== Homo sapiens PRPF19 – Pre-mRNA-processing factor 19 (entries 1 to 284 of 1137) ==

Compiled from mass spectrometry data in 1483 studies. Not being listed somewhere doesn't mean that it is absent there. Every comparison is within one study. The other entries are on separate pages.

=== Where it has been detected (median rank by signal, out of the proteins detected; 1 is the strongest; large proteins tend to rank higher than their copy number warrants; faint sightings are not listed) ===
* MUTZ-3 cells	rank 54 of 4200 (1 study)
* NCI-H660 cells	rank 94 of 9500 (1 study)
* LP-1 cells	rank 99 of 8100 (1 study)
* COR-L24 cells	rank 110 of 8500 (1 study)
* Mast97 cells	rank 120 of 8700 (1 study)
* MAST109 cells	rank 130 of 8700 (1 study)
* KYSE-270 cells	rank 130 of 8300 (1 study)
* LM3 cells	rank 110 of 5300 (1 study)
* KCNR cells	rank 160 of 8700 (1 study)
* acute myeloid leukemia cells	rank 120 of 4300 (1 study)
* SCaBER cells	rank 150 of 5400 (1 study)
* OV231 cells	rank 190 of 7200 (1 study)
* Merkel cell carcinoma xenograft tumor (Homo sapiens with Mus musculus)	rank 230 of 11000 (1 study)
* HEK293T cells (Homo sapiens with Severe acute respiratory syndrome coronavirus 2)	rank 160 of 5200 (1 study)
* D283 Med cells	rank 220 of 9600 (1 study)
* 1411H cells	rank 110 of 2100 (1 study)
* SU.86.86 cells	rank 210 of 7900 (1 study)
* NT2-D1 cells	rank 170 of 4800 (1 study)
* peripheral blood leukocytes	rank 160 of 4100 (1 study)
* SK-N-SH cells	rank 140 of 3300 (1 study)
* N/TERT-1 keratinocytes	rank 210 of 6900 (1 study)
* T-ALL cells	rank 180 of 4800 (2 studies, 71 to 280)
* NLF cells	rank 150 of 3600 (1 study)
* KARPAS-45 cells	rank 150 of 3400 (1 study)
* CD4+ CAR-T cells	rank 200 of 5100 (1 study)
* JeKo-1 cells	rank 200 of 5500 (1 study)
* peripheral blood AML blasts	rank 210 of 5500 (1 study)
* LUHMES cells	rank 190 of 4700 (2 studies, 130 to 250)
* blastocyst	rank 210 of 5800 (1 study)
* SEM cells	rank 250 of 8100 (1 study)
* NBL-S cells	rank 180 of 3900 (1 study)
* SK-N-SH cells (Homo sapiens with West Nile virus)	rank 160 of 3200 (1 study)
* SK-N-SH cells (Homo sapiens with Japanese encephalitis virus)	rank 170 of 3200 (1 study)
* peripheral blood leukemia cells	rank 220 of 5600 (3 studies, 200 to 280)
* HPB-ALL cells	rank 170 of 3200 (1 study)
* LOUCY cells	rank 180 of 3600 (1 study)
* OE33 cells	rank 200 of 4600 (2 studies, 130 to 280)
* ALL-SIL cells	rank 170 of 3300 (1 study)
* Patu-T cells	rank 160 of 2800 (1 study)
* WaGa cells (Homo sapiens with Merkel cell polyomavirus)	rank 210 of 4200 (1 study)
* LS180 cells	rank 340 of 11000 (1 study)
* SK-MEL-147 cells	rank 290 of 8000 (1 study)
* 293T cells (Homo sapiens with Severe acute respiratory syndrome coronavirus 2)	rank 290 of 7600 (1 study)
* PEER cells	rank 200 of 3400 (1 study)
* KG-1a cells	rank 260 of 6000 (1 study)
* OMM2.3 cells	rank 200 of 3300 (1 study)
* SaOS-2 cells	rank 250 of 5400 (2 studies, 150 to 350)
* stem cell-derived cerebral organoids	rank 260 of 5600 (1 study)
* PeTa cells	rank 210 of 3700 (1 study)
* CCRF-CEM cells	rank 210 of 3600 (1 study)
* WPMY-1 cells	rank 190 of 3100 (1 study)
* OECM-1 cells	rank 280 of 6700 (1 study)
* P12-ICHIKAWA cells	rank 200 of 3300 (1 study)
* Flp-In 293 cells	rank 320 of 7700 (1 study)
* thymus	rank 200 of 3100 (1 study)
* BxPC-3 cells	rank 210 of 3300 (3 studies, 210 to 340)
* PEO1 cells	rank 290 of 6300 (1 study)
* A431/CCKBR cells	rank 220 of 3500 (1 study)
* RH36 cells	rank 240 of 4300 (1 study)
* 293T cells	rank 270 of 5400 (2 studies, 240 to 300)
* IMR-32 cells	rank 210 of 3200 (1 study)
* QBI-293 cells	rank 310 of 7000 (1 study)
* OCI-Ly1 cells	rank 330 of 7900 (1 study)
* NCI-H23 cells	rank 280 of 5400 (2 studies, 240 to 310)
* CD34+ hematopoietic stem/progenitor cells	rank 320 of 7000 (1 study)
* LS174T cells	rank 260 of 4700 (2 studies, 240 to 290)
* Ewing sarcoma cells	rank 330 of 7300 (1 study)
* HSB-2 cells	rank 220 of 3300 (1 study)
* AML blasts	rank 300 of 5800 (2 studies, 290 to 310)
* Jurkat cells	rank 290 of 5600 (19 studies, middle half 240 to 420)
* pancreatic cancer cells	rank 310 of 6300 (3 studies, 140 to 380)
* SK-MEL-239 cells	rank 270 of 4700 (1 study)
* HSMM-C3 cells	rank 250 of 4100 (1 study)
* H441 cells	rank 340 of 7600 (3 studies, 210 to 570)
* OV81.2 cells	rank 340 of 7200 (1 study)
* LN-229 cells	rank 220 of 2900 (1 study)
* CD34+ bone marrow cells	rank 260 of 4100 (1 study)
* TT cells	rank 370 of 8100 (1 study)
* 1321N1 cells	rank 420 of 11000 (1 study)
* EA.hy926 cells	rank 360 of 7900 (2 studies, 270 to 450)
* memory T cells	rank 300 of 5500 (1 study)
* OPM-2 cells	rank 370 of 8100 (1 study)
* brainstem organoids	rank 230 of 3000 (1 study)
* neural stem cells	rank 380 of 8400 (2 studies, 340 to 430)
* HEK293 cells	rank 310 of 5400 (53 studies, middle half 220 to 410)
* SW620 cells	rank 300 of 5000 (6 studies, 120 to 670)
* hematopoietic stem cells	rank 250 of 3500 (1 study)
* KG-1 cells	rank 330 of 6000 (1 study)
* trophectoderm-like cells	rank 400 of 8600 (1 study)
* lymphoma cell lines	rank 410 of 9100 (1 study)
* MelJuSo cells	rank 300 of 5000 (2 studies, 220 to 390)
* VM-Cub-1 cells	rank 210 of 2400 (1 study)
* SW480 cells	rank 350 of 6500 (9 studies, middle half 320 to 610)
* MOLT-16 cells	rank 250 of 3400 (1 study)
* HT-1080 cells	rank 310 of 5000 (5 studies, 240 to 500)
* UT-7 cells	rank 330 of 5900 (1 study)
* tumor pericytes	rank 320 of 5600 (1 study)
* DAOY cells	rank 340 of 5900 (2 studies, 310 to 360)
* imBMEP-A cells	rank 260 of 3500 (1 study)
* ECRF24 cells	rank 250 of 3300 (1 study)
* iPS cells	rank 260 of 3400 (5 studies, 140 to 760)
* SUIT-2.028 cells	rank 180 of 1700 (1 study)
* HEK293A cells	rank 290 of 4400 (1 study)
* CD4+CCR6+ T cells	rank 310 of 5000 (1 study)
* U1 cells (Homo sapiens with Human immunodeficiency virus 1)	rank 360 of 6400 (1 study)
* SW1463 cells	rank 420 of 8600 (1 study)
* medulloblastoma	rank 390 of 7700 (2 studies, 280 to 510)
* DKFZ-BT66 cells	rank 340 of 5700 (1 study)
* regulatory T cells	rank 250 of 3100 (1 study)
* PC-3 and PC-3M cells	rank 230 of 2600 (1 study)
* gastric cancer cell lines	rank 400 of 7500 (1 study)
* OVCAR-3 cells	rank 390 of 7300 (3 studies, 170 to 560)
* A431 cells	rank 360 of 6200 (4 studies, 95 to 570)
* Huh7 cells	rank 370 of 6500 (14 studies, middle half 280 to 420)
* ventricular zone	rank 240 of 2600 (1 study)
* hippocampal graft (Homo sapiens with Mus musculus)	rank 410 of 7600 (1 study)
* neural progenitor cells	rank 350 of 5700 (5 studies, 170 to 660)
* BPH1 cells	rank 190 of 1600 (1 study)
* LNCaP-abl cells	rank 200 of 1900 (1 study)
* prostate tumor orthograft (Homo sapiens with Mus musculus)	rank 260 of 3000 (1 study)
* MO3.13 cells	rank 190 of 1700 (4 studies, 20 to 540)
* OMM2.5 cells	rank 270 of 3400 (1 study)
* CuFi-5 cells	rank 290 of 3700 (1 study)
* HEK293 Flp-In cells	rank 440 of 8400 (1 study)
* chronic lymphocytic leukemia cells	rank 290 of 3800 (3 studies, 260 to 370)
* cultured cancer cells	rank 430 of 8300 (1 study)
* SH-SY5Y cells	rank 400 of 7100 (16 studies, middle half 270 to 530)
* naive B cells	rank 270 of 3300 (2 studies, 250 to 300)
* MKL-1 cells (Homo sapiens with Merkel cell polyomavirus)	rank 300 of 3900 (1 study)
* SK-N-BE(2) cells (Homo sapiens with Human alphaherpesvirus 3)	rank 360 of 5600 (1 study)
* conventional CD4+ T cells	rank 260 of 3000 (1 study)
* HEL cells	rank 360 of 5500 (1 study)
* HFE cells	rank 200 of 1700 (1 study)
* HSC-6 cells	rank 280 of 3200 (1 study)
* frontal lobe	rank 260 of 3000 (1 study)
* BLM cells	rank 430 of 7700 (1 study)
* H4 cells	rank 350 of 5100 (1 study)
* HAP1 cells	rank 410 of 7000 (12 studies, middle half 370 to 610)
* Huh7 cells (Homo sapiens with SARS coronavirus)	rank 400 of 6500 (1 study)
* naive T cells	rank 360 of 5400 (1 study)
* SUP-T1 cells	rank 260 of 2700 (2 studies, 200 to 310)
* DU145 cells	rank 390 of 6200 (2 studies, 360 to 430)
* NCI-H1650 cells	rank 290 of 3300 (1 study)
* SK-N-BE(2) cells	rank 400 of 6600 (2 studies, 320 to 490)
* low-grade serous ovarian cancer cells	rank 290 of 3400 (1 study)
* iPSC-derived cardiac cells	rank 420 of 6800 (1 study)
* A375 cells	rank 380 of 5600 (16 studies, middle half 310 to 470)
* EOL-1 cells	rank 390 of 5900 (1 study)
* Huh7 cells (Homo sapiens with Severe acute respiratory syndrome coronavirus 2)	rank 390 of 5900 (2 studies, 280 to 500)
* PLB-985 cells	rank 390 of 5900 (1 study)
* iPSC-derived podocytes	rank 300 of 3400 (1 study)
* HUVEC-CS cells	rank 390 of 5900 (1 study)
* KM12C cells	rank 420 of 6800 (1 study)
* HaCaT cells (Homo sapiens with Human alphaherpesvirus 1)	rank 390 of 5800 (1 study)
* A673 cells	rank 390 of 5900 (2 studies, 200 to 580)
* 2102Ep cells	rank 290 of 3200 (1 study)
* THP-1 cells (Homo sapiens with Semliki Forest virus)	rank 360 of 4900 (1 study)
* neural stem cell spheroids	rank 270 of 2600 (1 study)
* OCI-AML5 cells	rank 400 of 5900 (1 study)
* peripheral blood mononuclear cells	rank 400 of 5900 (5 studies, 250 to 1300)
* OCI-AML2 cells	rank 380 of 5200 (2 studies, 360 to 400)
* SET-2 cells	rank 400 of 5900 (1 study)
* H460 cells	rank 360 of 4800 (2 studies, 220 to 500)
* HL-60 cells	rank 360 of 4600 (6 studies, 120 to 660)
* AML cells	rank 400 of 5800 (4 studies, 310 to 490)
* HEK293T cells	rank 360 of 4700 (50 studies, middle half 270 to 510)
* LPS141 cells	rank 430 of 6600 (1 study)
* Calu-3 cells	rank 460 of 7400 (2 studies, 290 to 620)
* HEL92.1.7 cells	rank 410 of 5800 (1 study)
* induced pluripotent stem cells	rank 440 of 7000 (20 studies, middle half 330 to 610)
* HPNE cells	rank 380 of 4900 (1 study)
* CD8+ CAR-T cells	rank 430 of 6400 (1 study)
* 92-1 cells	rank 290 of 2900 (1 study)
* SW48 cells	rank 310 of 3400 (1 study)
* 451Lu cells	rank 340 of 4000 (1 study)
* Huh7 cells (Homo sapiens with Poliovirus)	rank 230 of 1800 (1 study)
* cortical plate	rank 280 of 2600 (1 study)
* HBLAK cells	rank 270 of 2400 (1 study)
* ERα-CALUX cells	rank 380 of 4700 (1 study)
* mobilized peripheral blood CD34+ cells	rank 500 of 8300 (1 study)
* iPSC-derived cardioids	rank 370 of 4600 (1 study)
* LS1034 cells	rank 490 of 7900 (1 study)
* Mono-Mac-6 cells	rank 430 of 6000 (1 study)
* CD3+ T cells	rank 310 of 3100 (1 study)
* PC-3 cells	rank 420 of 5800 (10 studies, middle half 300 to 580)
* UM-UC-3 cells	rank 360 of 4100 (2 studies, 340 to 380)
* KBM-7 cells	rank 490 of 7500 (1 study)
* ML-2 cells	rank 430 of 5800 (1 study)
* iPSC-derived neurons	rank 470 of 6800 (6 studies, 55 to 920)
* U937 cells	rank 420 of 5400 (6 studies, 270 to 660)
* Ramos cells	rank 380 of 4500 (5 studies, 320 to 890)
* PSN1 cells	rank 540 of 8900 (1 study)
* SKM-1 cells	rank 440 of 6000 (1 study)
* MV4-11 cells	rank 460 of 6300 (6 studies, 380 to 760)
* Huh7 cells (Homo sapiens with Dengue virus)	rank 250 of 1800 (1 study)
* RD cells	rank 510 of 7700 (2 studies, 400 to 620)
* NT2 cells	rank 450 of 6100 (2 studies, 360 to 550)
* SF188 cells	rank 310 of 2800 (1 study)
* NB1 cells	rank 530 of 8300 (2 studies, 480 to 590)
* OKF6/TERT1 cells	rank 380 of 4100 (1 study)
* 2-cell embryo	rank 460 of 6100 (1 study)
* medulloblastoma tumor	rank 530 of 8300 (1 study)
* MDA-MB-435 cells	rank 260 of 2000 (1 study)
* K562 cells	rank 450 of 5900 (23 studies, middle half 350 to 530)
* NCI-H1975 cells	rank 430 of 5500 (2 studies, 390 to 480)
* DKFZ-BT40 cells	rank 440 of 5600 (1 study)
* H9 embryonic stem cells	rank 400 of 4600 (1 study)
* MM6 cells	rank 450 of 5900 (1 study)
* KM12SM cells	rank 480 of 6700 (1 study)
* T-REx-293 cells	rank 500 of 7100 (2 studies, 330 to 660)
* Kasumi-1 cells	rank 400 of 4500 (3 studies, 360 to 620)
* NB4 cells	rank 410 of 4900 (2 studies, 340 to 480)
* QH cells	rank 350 of 3500 (1 study)
* SeAx cells	rank 350 of 3500 (1 study)
* ME-1 cells	rank 450 of 5800 (1 study)
* OCI cells	rank 320 of 2900 (1 study)
* MDA-MB-468 cells	rank 450 of 5600 (5 studies, 250 to 1100)
* CHLA-266 cells	rank 320 of 2700 (1 study)
* neurons	rank 460 of 5800 (1 study)
* U2OS cells	rank 420 of 4800 (20 studies, middle half 290 to 680)
* Huh7 cells (Homo sapiens with MERS coronavirus)	rank 500 of 6900 (1 study)
* diffuse intrinsic pontine glioma cells	rank 310 of 2600 (1 study)
* SIG-M5 cells	rank 460 of 5800 (1 study)
* LX-2 cells	rank 520 of 7300 (2 studies, 300 to 740)
* kidney organoids	rank 380 of 3800 (2 studies, 230 to 530)
* cervical squamous cell carcinoma cells	rank 490 of 6300 (1 study)
* IMR-90 cells	rank 530 of 7500 (1 study)
* HMC3 cells	rank 550 of 8100 (2 studies)
* HK-2 cells	rank 420 of 4600 (2 studies, 250 to 580)
* SW480 and SW620 cells	rank 370 of 3700 (1 study)
* WM-266-4 cells	rank 310 of 2500 (1 study)
* THP-1 cells	rank 410 of 4400 (20 studies, middle half 300 to 500)
* MD55A3 cells	rank 540 of 7700 (1 study)
* VCaP cells	rank 490 of 6300 (2 studies, 450 to 540)
* MKN cells	rank 290 of 2200 (1 study)
* neuroblastoma cells	rank 320 of 2700 (2 studies, 240 to 410)
* pluripotent stem cell-derived neurons	rank 400 of 4100 (1 study)
* EGI-1 cells	rank 480 of 5800 (1 study)
* BJ-5ta cells	rank 500 of 6400 (1 study)
* SK-MEL-2 cells	rank 510 of 6600 (1 study)
* fibroblasts (Homo sapiens with Human betaherpesvirus 5)	rank 520 of 6900 (1 study)
* double-positive cells	rank 480 of 5800 (1 study)
* U251 cells	rank 470 of 5400 (3 studies, 440 to 520)
* pericytes	rank 520 of 6500 (1 study)
* A549-ACE2 cells	rank 480 of 5700 (3 studies, 380 to 600)
* HD-MB03 cells	rank 420 of 4300 (2 studies, 330 to 520)
* BT12 cells	rank 310 of 2400 (1 study)
* RKO cells	rank 470 of 5200 (9 studies, middle half 340 to 560)
* HCT116 cells	rank 460 of 5100 (34 studies, middle half 370 to 620)
* LNCaP cells	rank 460 of 5000 (8 studies, middle half 320 to 550)
* NALM-6 cells	rank 590 of 8100 (1 study)
* osteosarcoma cells	rank 550 of 7100 (1 study)
* leukemic stem/progenitor cells	rank 580 of 7800 (1 study)
* fibroblasts (Homo sapiens with human cytomegalovirus)	rank 530 of 6600 (1 study)
* PL-21 cells	rank 490 of 5700 (1 study)
* EBC-1 cells	rank 460 of 5000 (2 studies, 300 to 620)
* WM239A cells	rank 560 of 7200 (1 study)
* HT-29 cells	rank 560 of 7100 (6 studies, 250 to 1300)
* MEG-01 cells	rank 560 of 7300 (2 studies, 440 to 690)
* ovarian tumor	rank 560 of 7300 (3 studies, 500 to 680)
* SK-N-BE(2)-C cells	rank 450 of 4700 (1 study)
* HepG2 cells	rank 510 of 5800 (21 studies, middle half 450 to 680)
* bone marrow leukemic blasts	rank 310 of 2200 (1 study)
* Huh-7 Lunet cells	rank 350 of 2700 (1 study)
* umbilical cord blood	rank 320 of 2200 (1 study)
* N/TERT keratinocytes	rank 470 of 4700 (1 study)
* PNT1A cells	rank 500 of 5300 (1 study)
* brain endothelial cells	rank 630 of 8500 (1 study)
* Ewing sarcoma xenograft tumors (Homo sapiens with Mus musculus)	rank 510 of 5600 (1 study)
* OCI-AML3 cells	rank 450 of 4300 (3 studies, 290 to 460)
* giant cell tumor of bone cells	rank 580 of 7000 (1 study)
* prostate cancer cells	rank 460 of 4500 (4 studies, 210 to 490)
* HBEC3-KT cells	rank 470 of 4600 (1 study)
* C-28/I2 cells	rank 430 of 3800 (1 study)
* astrocytes (Homo sapiens with Human immunodeficiency virus 1 with Severe acute respiratory syndrome coronavirus 2)	rank 520 of 5600 (1 study)
* mesangial cells	rank 570 of 6800 (1 study)
* A549-ACE2 cells (Homo sapiens with Severe acute respiratory syndrome coronavirus 2)	rank 520 of 5700 (3 studies, 380 to 620)
* iPSC-derived neural cells	rank 630 of 8300 (1 study)
* olfactory neuroepithelial cells	rank 380 of 2900 (1 study)
* MOLM-13 cells	rank 480 of 4800 (4 studies, 430 to 770)
* hCMEC/D3 cells	rank 520 of 5500 (2 studies, 360 to 670)
* MOLT-4 cells	rank 520 of 5600 (2 studies, 460 to 590)
* BE(2)-C cells	rank 520 of 5400 (2 studies, 430 to 620)
* 22Rv1 cells	rank 500 of 5100 (9 studies, middle half 440 to 680)